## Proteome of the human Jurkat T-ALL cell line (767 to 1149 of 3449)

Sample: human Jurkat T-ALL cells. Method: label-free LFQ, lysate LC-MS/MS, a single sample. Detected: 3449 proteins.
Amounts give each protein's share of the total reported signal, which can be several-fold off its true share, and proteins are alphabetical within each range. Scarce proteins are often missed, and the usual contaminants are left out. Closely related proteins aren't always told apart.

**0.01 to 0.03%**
Palmitoyl-protein thioesterase ABHD10, mitochondrial (ABHD10); Putative protein-lysine deacylase ABHD14B (ABHD14B); Medium-chain specific acyl-CoA dehydrogenase, mitochondrial (ACADM); Arf-GAP with coiled-coil, ANK repeat and PH domain-containing protein 1 (ACAP1); Cytoplasmic aconitate hydratase (ACO1/PDE2A); Low molecular weight phosphotyrosine protein phosphatase (ACP1); Fatty acid CoA ligase Acsl3 (ACSL3); Adenylosuccinate lyase (ADSL); Adenylosuccinate synthetase isozyme 2 (ADSS2/ADSS1); Alkyldihydroxyacetonephosphate synthase, peroxisomal (AGPS); Aminoacyl tRNA synthase complex-interacting multifunctional protein 2 (AIMP2); Aflatoxin B1 aldehyde reductase member 2 (AKR7A2/AKR7L/AKR7A3).
AP-2 complex subunit alpha-1 (AP2A1); Acylamino-acid-releasing enzyme (APEH); Apoptosis inhibitor 5 (API5); Adipocyte plasma membrane-associated protein (APMAP); Coatomer subunit delta (ARCN1); Rho guanine nucleotide exchange factor 1 (ARHGEF1); Rho guanine nucleotide exchange factor 2 (ARHGEF2); AT-rich interactive domain-containing protein 1A (ARID1A); Actin-related protein 2/3 complex subunit 4 (ARPC4); Asparagine synthetase [glutamine-hydrolyzing] (ASNS); ATPase family AAA domain-containing protein 3A (ATAD3A/ATAD3C); Sodium/potassium-transporting ATPase subunit beta-3 (ATP1B3).
Plasma membrane calcium-transporting ATPase 4 (ATP2B4); ATP synthase F(1) complex subunit delta, mitochondrial (ATP5F1D); ATP synthase peripheral stalk subunit F6, mitochondrial (ATP5PF); V-type proton ATPase subunit B, brain isoform (ATP6V1B2/ATP6V1B1); ATP synthase mitochondrial F1 complex assembly factor 1 (ATPAF1); Ataxin-10 (ATXN10); BAG family molecular chaperone regulator 2 (BAG2); Large proline-rich protein BAG6 (BAG6); Tyrosine-protein kinase BAZ1B (BAZ1B); B-cell receptor-associated protein 31 (BCAP31); Branched-chain-amino-acid aminotransferase, cytosolic (BCAT1); BRCA2 and CDKN1A-interacting protein (BCCIP).
B-cell lymphoma/leukemia 11B (BCL11B); Bcl-2-associated transcription factor 1 (BCLAF1); Biliverdin reductase A (BLVRA); 3'(2'),5'-bisphosphate nucleotidase 1 (BPNT1); Ribosome biogenesis protein BRX1 homolog (BRIX1); Splicing factor C9orf78 (C9orf78); Calpain-1 catalytic subunit (CAPN1); Calcium-regulated heat-stable protein 1 (CARHSP1); Cysteine--tRNA ligase, cytoplasmic (CARS1); Catalase (CAT); Core-binding factor subunit beta (CBFB); Cell division cycle and apoptosis regulator protein 1 (CCAR1).
T-cell surface glycoprotein CD3 epsilon chain (CD3E); CUGBP Elav-like family member 2 (CELF2); Centromere protein V (CENPV); Coiled-coil-helix-coiled-coil-helix domain-containing protein 2 (CHCHD2); Calcium homeostasis endoplasmic reticulum protein (CHERP); Anamorsin (CIAPIN1); Chloride intracellular channel protein 4 (CLIC4); Methylosome subunit pICln (CLNS1A); CCHC-type zinc finger nucleic acid binding protein (CNBP); Calponin-2 (CNN2); CCR4-NOT transcription complex subunit 1 (CNOT1); Protein canopy homolog 2 (CNPY2).
Coatomer subunit epsilon (COPE); Coatomer subunit gamma-1 (COPG1); COP9 signalosome complex subunit 2 (COPS2); COP9 signalosome complex subunit 3 (COPS3); COP9 signalosome complex subunit 6 (COPS6); Coronin-1C (CORO1C/CORO6); Cytochrome c oxidase subunit 6A1, mitochondrial (COX6A1); Cytochrome c oxidase subunit 6B1 (COX6B1); Cytochrome c oxidase subunit 6C (COX6C); Copine-3 (CPNE3/CPNE8/CPNE5/…); Cysteine-rich protein 1 (CRIP1); Crk-like protein (CRKL).
Tyrosine-protein kinase CSK (CSK); Casein kinase II subunit alpha' (CSNK2A2); Cysteine and glycine-rich protein 1 (CSRP1); C-terminal-binding protein 1 (CTBP1); Beta-catenin-like protein 1 (CTNNBL1); Dipeptidyl peptidase 1 (CTSC); Cathepsin D (CTSD); Cytoplasmic FMR1-interacting protein 2 (CYFIP2); DAZ-associated protein 1 (DAZAP1); Deoxycytidine kinase (DCK); Dynactin subunit 1 (DCTN1); ATP-dependent RNA helicase DDX19A (DDX19A/DDX19B/DDX25).
Probable ATP-dependent RNA helicase DDX23 (DDX23); ATP-dependent RNA helicase DDX39A (DDX39A); ATP-dependent RNA helicase DDX42 (DDX42); Deoxyhypusine synthase (DHPS); Dihydrolipoyllysine-residue acetyltransferase component of pyruvate dehydrogenase complex, mitochondrial (DLAT); DnaJ homolog subfamily A member 2 (DNAJA2); DnaJ homolog subfamily C member 7 (DNAJC7); DnaJ homolog subfamily C member 8 (DNAJC8); DnaJ homolog subfamily C member 9 (DNAJC9); Dynamin-1-like protein (DNM1L); Dynamin-2 (DNM2); DNA (cytosine-5)-methyltransferase 1 (DNMT1).
Developmentally-regulated GTP-binding protein 1 (DRG1); Destrin (DSTN); Cytoplasmic dynein 1 light intermediate chain 1 (DYNC1LI1); Dynein light chain 1, cytoplasmic (DYNLL1); Dynein light chain roadblock-type 1 (DYNLRB1/DYNLRB2); Enoyl-CoA hydratase, mitochondrial (ECHS1); Enhancer of mRNA-decapping protein 4 (EDC4); Eukaryotic translation elongation factor 1 epsilon-1 (EEF1E1); EH domain-containing protein 1 (EHD1); Eukaryotic translation initiation factor 1A, Y-chromosomal (EIF1AY); Eukaryotic translation initiation factor 2A (EIF2A); Eukaryotic translation initiation factor 3 subunit H (EIF3H).
Eukaryotic translation initiation factor 3 subunit J (EIF3J); Eukaryotic translation initiation factor 4B (EIF4B); Eukaryotic translation initiation factor 4E (EIF4E); Eukaryotic translation initiation factor 5 (EIF5); Elongin-B (ELOB); Endoplasmic reticulum resident protein 29 (ERP29); Electron transfer flavoprotein subunit alpha, mitochondrial (ETFA); Electron transfer flavoprotein subunit beta (ETFB); Ena/VASP-like protein (EVL); Protein FAM162A (FAM162A); Protein FAM98B (FAM98B); Squalene synthase (FDFT1).
Peptidyl-prolyl cis-trans isomerase FKBP5 (FKBP5); pre-rRNA 2'-O-ribose RNA methyltransferase FTSJ3 (FTSJ3); Far upstream element-binding protein 3 (FUBP3); RNA-binding protein FXR1 (FXR1); FYN-binding protein 1 (FYB1); Ras GTPase-activating protein-binding protein 2 (G3BP2); Polypeptide N-acetylgalactosaminyltransferase 2 (GALNT2); H/ACA ribonucleoprotein complex subunit 1 (GAR1); Transcriptional repressor p66-beta (GATAD2B); Glutamine amidotransferase-like class 1 domain-containing protein 3, mitochondrial (GATD3); 1,4-alpha-glucan-branching enzyme (GBE1); Grancalcin (GCA).
Stalled ribosome sensor GCN1 (GCN1); Rab GDP dissociation inhibitor alpha (GDI1); Glutaminase kidney isoform, mitochondrial (GLS); Guanine nucleotide-binding protein G(s) subunit alpha isoforms short (GNAS); Guanine nucleotide-binding protein G(I)/G(S)/G(T) subunit beta-2 (GNB2); Aspartate aminotransferase, cytoplasmic (GOT1); GRB2-related adapter protein 2 (GRAP2); Glyoxylate reductase/hydroxypyruvate reductase (GRHPR); GrpE protein homolog 1, mitochondrial (GRPEL1); Glutathione synthetase (GSS); Glutathione S-transferase kappa 1 (GSTK1); GTP-binding protein 4 (GTPBP4).
Histone H1.3 (H1-3); Histidine--tRNA ligase, cytoplasmic (HARS1); Histone deacetylase 2 (HDAC2); Hexokinase-1 (HK1/HKDC1); High mobility group protein B3 (HMGB3); High mobility group nucleosome-binding domain-containing protein 5 (HMGN5); Hsp70-binding protein 1 (HSPBP1); Isoleucine--tRNA ligase, mitochondrial (IARS2); Isocitrate dehydrogenase [NADP] cytoplasmic (IDH1); Isocitrate dehydrogenase [NAD] subunit alpha, mitochondrial (IDH3A); Isocitrate dehydrogenase [NAD] subunit beta, mitochondrial (IDH3B); Insulin-like growth factor 2 mRNA-binding protein 1 (IGF2BP1).
Insulin-like growth factor 2 mRNA-binding protein 3 (IGF2BP3); Importin-4 (IPO4); Importin-7 (IPO7); Integrin beta-1 (ITGB1); Voltage-gated potassium channel subunit beta-2 (KCNAB2/KCNAB1); Importin subunit alpha-3 (KPNA4); Kinectin (KTN1/MARF1); Glutathione S-transferase LANCL1 (LANCL1); La-related protein 1 (LARP1/LARP1B); LIM and SH3 domain protein 1 (LASP1/NEBL); Lymphoid enhancer-binding factor 1 (LEF1/TCF7L2); Leucine-rich repeat flightless-interacting protein 1 (LRRFIP1).
U6 snRNA-associated Sm-like protein LSm2 (LSM2); U6 snRNA-associated Sm-like protein LSm4 (LSM4); Cell growth-regulating nucleolar protein (LYAR); Dual specificity mitogen-activated protein kinase kinase 1 (MAP2K1); Dual specificity mitogen-activated protein kinase kinase 2 (MAP2K2); Mitogen-activated protein kinase 1 (MAPK1); Mitogen-activated protein kinase 14 (MAPK14); MARCKS-related protein (MARCKSL1); Malignant T-cell-amplified sequence 1 (MCTS1); Methionine aminopeptidase 1 (METAP1); MOB kinase activator 1A (MOB1A); mRNA turnover protein 4 homolog (MRTO4).
Cytochrome c oxidase subunit 2 (MT-CO2); Protein LYRIC (MTDH); Exosome RNA helicase MTR4 (MTREX); MYG1 exonuclease (MYG1); Unconventional myosin-XVIIIa (MYO18A); Unconventional myosin-Ib (MYO1B/MYO1A); Marginal zone B- and B1-cell-specific protein (MZB1); N-alpha-acetyltransferase 10 (NAA10/NAA11); N-acetylneuraminate-9-phosphate synthase (NANS); Condensin complex subunit 1 (NCAPD2); Nuclear cap-binding protein subunit 1 (NCBP1); NADH-ubiquinone oxidoreductase 75 kDa subunit, mitochondrial (NDUFS1).
Serine/threonine-protein kinase Nek7 (NEK7/NEK6); Protein NipSnap homolog 1 (NIPSNAP1); NAD(P) transhydrogenase, mitochondrial (NNT); Nucleolar and coiled-body phosphoprotein 1 (NOLC1); Puromycin-sensitive aminopeptidase (NPEPPS/NPEPPSL1); Vesicle-fusing ATPase (NSF); Nucleobindin-2 (NUCB2); Nuclear pore complex protein Nup155 (NUP155); Nuclear pore complex protein Nup205 (NUP205); Nuclear pore complex protein Nup50 (NUP50); Oxysterol-binding protein 1 (OSBP/OSBP2); Serine/threonine-protein kinase OSR1 (OXSR1).
Polyadenylate-binding protein 2 (PABPN1/BCL2L2/PABPN1L); Bifunctional 3'-phosphoadenosine 5'-phosphosulfate synthase 1 (PAPSS1); Phosphoenolpyruvate carboxykinase [GTP], mitochondrial (PCK2/PCK1); Pyruvate dehydrogenase E1 component subunit alpha, somatic form, mitochondrial (PDHA1/PDHA2); Xaa-Pro dipeptidase (PEPD); Pescadillo homolog (PES1); Prefoldin subunit 1 (PFDN1); Prefoldin subunit 2 (PFDN2); ATP-dependent 6-phosphofructokinase, liver type (PFKL); Serine/threonine-protein phosphatase PGAM5, mitochondrial (PGAM5); PHD finger-like domain-containing protein 5A (PHF5A); Peptidyl-prolyl cis-trans isomerase NIMA-interacting 1 (PIN1/PIN1P1).
Phosphatidylinositol transfer protein beta isoform (PITPNB); Presequence protease, mitochondrial (PITRM1); 1-phosphatidylinositol 4,5-bisphosphate phosphodiesterase gamma-1 (PLCG1); Perilipin-3 (PLIN3); Pyridoxal phosphate homeostasis protein (PLPBP); Pleiotropic regulator 1 (PLRG1); Protein PML (PML); Mitochondrial-processing peptidase subunit alpha (PMPCA); Pinin (PNN); DNA polymerase delta catalytic subunit (POLD1); DNA-directed RNA polymerase II subunit RPB1 (POLR2A); DNA-directed RNA polymerase II subunit RPB2 (POLR2B).
Amidophosphoribosyltransferase (PPAT); Peptidyl-prolyl cis-trans isomerase D (PPID); Peptidyl-prolyl cis-trans isomerase F, mitochondrial (PPIF); Peptidyl-prolyl cis-trans isomerase H (PPIH); Peptidyl-prolyl cis-trans isomerase-like 1 (PPIL1); Protein phosphatase 1H (PPM1H); Protein phosphatase 1 regulatory subunit 12A (PPP1R12A/PPP1R12B); Protein phosphatase 1 regulatory subunit 7 (PPP1R7); Serine/threonine-protein phosphatase 2A 65 kDa regulatory subunit A beta isoform (PPP2R1B); Serine/threonine-protein phosphatase 2A 55 kDa regulatory subunit B alpha isoform (PPP2R2A/PPP2R2C/PPP2R2B); Serine/threonine-protein phosphatase 5 (PPP5C); Serine/threonine-protein phosphatase 6 catalytic subunit (PPP6C).
Peroxiredoxin-4 (PRDX4); cAMP-dependent protein kinase type I-alpha regulatory subunit (PRKAR1A); U4/U6 small nuclear ribonucleoprotein Prp4 (PRPF4); Pre-mRNA-processing factor 40 homolog A (PRPF40A/PRPF40B); Pre-mRNA-processing factor 6 (PRPF6); Ribose-phosphate pyrophosphokinase 1 (PRPS1); PC4 and SFRS1-interacting protein (PSIP1); Proteasome subunit alpha type-2 (PSMA2); Proteasome subunit beta type-4 (PSMB4); Proteasome subunit beta type-6 (PSMB6); Proteasome subunit beta type-7 (PSMB7); Proteasome subunit beta type-8 (PSMB8).
26S proteasome non-ATPase regulatory subunit 8 (PSMD8); Ras-related protein Rab-21 (RAB21); Ras-related protein Rab-6A (RAB6A/RAB6B/RAB6C); UV excision repair protein RAD23 homolog B (RAD23B); Ribonucleoprotein PTB-binding 1 (RAVER1); Retinoblastoma-associated protein (RB1); RNA-binding protein 12 (RBM12); RNA-binding protein 25 (RBM25); RNA-binding protein 3 (RBM3); RNA-binding protein 4 (RBM4); Reticulocalbin-1 (RCN1); CapZ-interacting protein (RCSD1).
Replication factor C subunit 2 (RFC2); Replication factor C subunit 3 (RFC3); Replication factor C subunit 4 (RFC4); Replication factor C subunit 5 (RFC5); Ribonuclease H2 subunit A (RNASEH2A); Ribonuclease H2 subunit C (RNASEH2C); E3 ubiquitin-protein ligase RNF213 (RNF213); Aminopeptidase B (RNPEP); RNA-binding protein with serine-rich domain 1 (RNPS1); Putative ribosomal protein eL39-like 5 (RPL39P5/RPL39); Large ribosomal subunit protein P1 (RPLP1); Ribonucleoside-diphosphate reductase subunit M2 (RRM2/RRM2B).
Ribosomal RNA processing protein 1 homolog B (RRP1B); RNA transcription, translation and transport factor protein (RTRAF); Runt-related transcription factor 1 (RUNX1); Small COPII coat GTPase SAR1A (SAR1A); U4/U6.U5 tri-snRNP-associated protein 1 (SART1); SAM and SH3 domain-containing protein 3 (SASH3); Protein SEC13 homolog (SEC13); Vesicle-trafficking protein SEC22b (SEC22B); Protein transport protein Sec24C (SEC24C); Selenide, water dikinase 1 (SEPHS1); Splicing factor 1 (SF1); Splicing factor 3A subunit 2 (SF3A2).
Splicing factor 3B subunit 5 (SF3B5); Splicing factor 3B subunit 6 (SF3B6); Sideroflexin-1 (SFXN1); Small glutamine-rich tetratricopeptide repeat-containing protein alpha (SGTA); Adapter SH3BGRL (SH3BGRL); SH3 domain-binding glutamic acid-rich-like protein 3 (SH3BGRL3); Mitochondrial 2-oxoglutarate/malate carrier protein (SLC25A11); ADP/ATP translocase 3 (SLC25A6); Large neutral amino acids transporter small subunit 1 (SLC7A5/SLC7A7); SRA stem-loop-interacting RNA-binding protein, mitochondrial (SLIRP); Small acidic protein (SMAP); SWI/SNF-related matrix-associated actin-dependent regulator of chromatin subfamily A member 4 (SMARCA4).
SWI/SNF-related matrix-associated actin-dependent regulator of chromatin subfamily E member 1 (SMARCE1); Structural maintenance of chromosomes protein 4 (SMC4); Structural maintenance of chromosomes flexible hinge domain-containing protein 1 (SMCHD1); U1 small nuclear ribonucleoprotein A (SNRPA); U1 small nuclear ribonucleoprotein C (SNRPC); Small nuclear ribonucleoprotein E (SNRPE); SNW domain-containing protein 1 (SNW1); Sorting nexin-1 (SNX1); Sorting nexin-2 (SNX2); Protein SON (SON); Signal recognition particle subunit SRP68 (SRP68); SRSF protein kinase 1 (SRPK1/SRPK3).
Serine/arginine-rich splicing factor 11 (SRSF11); Serine/arginine-rich splicing factor 5 (SRSF5); Serine/arginine-rich splicing factor 9 (SRSF9); Signal transducer and activator of transcription 1-alpha/beta (STAT1); Signal transducer and activator of transcription 3 (STAT3); Signal transducer and activator of transcription 5B (STAT5B); Serine/threonine-protein kinase 26 (STK26/STK25); Stomatin-like protein 2, mitochondrial (STOML2); Dolichyl-diphosphooligosaccharide--protein glycosyltransferase subunit STT3B (STT3B); Small ubiquitin-related modifier 1 (SUMO1); TATA-binding protein-associated factor 2N (TAF15); TAR DNA-binding protein 43 (TARDBP).
Tubulin-folding cofactor B (TBCB); F-box-like/WD repeat-containing protein TBL1XR1 (TBL1XR1); Transducin beta-like protein 3 (TBL3); Transcription elongation factor A protein 1 (TCEA1); Transcription elongation regulator 1 (TCERG1); Very-long-chain enoyl-CoA reductase (TECR); Transcription factor A, mitochondrial (TFAM); Nucleolysin TIAR (TIAL1); Transmembrane emp24 domain-containing protein 9 (TMED9); Tropomodulin-3 (TMOD3/TMOD1); Transportin-1 (TNPO1); Mitochondrial import receptor subunit TOM40 homolog (TOMM40).
Mitochondrial import receptor subunit TOM70 (TOMM70); Transformer-2 protein homolog beta (TRA2B); E3 ubiquitin/ISG15 ligase TRIM25 (TRIM25); Multifunctional methyltransferase subunit TRM112-like protein (TRMT112); Tetratricopeptide repeat protein 1 (TTC1); Twinfilin-2 (TWF2); Ubiquitin-like modifier-activating enzyme 6 (UBA6); Ubiquitin-conjugating enzyme E2 L3 (UBE2L3); Ubiquilin-1 (UBQLN1); E3 ubiquitin-protein ligase UBR4 (UBR4); Ubiquitin carboxyl-terminal hydrolase isozyme L3 (UCHL3); Ubiquitin carboxyl-terminal hydrolase isozyme L5 (UCHL5).
UDP-glucose:glycoprotein glucosyltransferase 1 (UGGT1/UGGT2); UTP--glucose-1-phosphate uridylyltransferase (UGP2); E3 ubiquitin-protein ligase UHRF1 (UHRF1); Uridine 5'-monophosphate synthase (UMPS); Ubiquitin carboxyl-terminal hydrolase 5 (USP5); Vesicle-associated membrane protein-associated protein A (VAPA); Intermembrane lipid transfer protein VPS13C (VPS13C); Serine/threonine-protein kinase VRK1 (VRK1); Vacuolar protein sorting-associated protein VTA1 homolog (VTA1); WD repeat and HMG-box DNA-binding protein 1 (WDHD1); Ribosome biogenesis protein WDR12 (WDR12); WD repeat-containing protein 43 (WDR43).
WD repeat-containing protein 5 (WDR5); Methylosome protein WDR77 (WDR77); WD repeat-containing protein 82 (WDR82); Xaa-Pro aminopeptidase 1 (XPNPEP1); Exportin-5 (XPO5); Exportin-7 (XPO7); Exportin-T (XPOT); Y-box-binding protein 3 (YBX3); Zinc finger CCCH-type antiviral protein 1 (ZC3HAV1); BUB3-interacting and GLEBS motif-containing protein ZNF207 (ZNF207).

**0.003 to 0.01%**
Clathrin light chain A (CLTA); Probable ATP-dependent RNA helicase DDX47 (DDX47); DnaJ homolog subfamily B member 1 (DNAJB1); Eukaryotic translation initiation factor 1 (EIF1); Extended synaptotagmin-2 (ESYT2); Glutamate-rich WD repeat-containing protein 1 (GRWD1); Delta(14)-sterol reductase LBR (LBR); Helicase MOV-10 (MOV10); Bifunctional methylenetetrahydrofolate dehydrogenase/cyclohydrolase, mitochondrial (MTHFD2); Protein polybromo-1 (PBRM1); Solute carrier family 2, facilitated glucose transporter member 1 (SLC2A1); Spermine synthase (SMS); Treacle protein (TCOF1).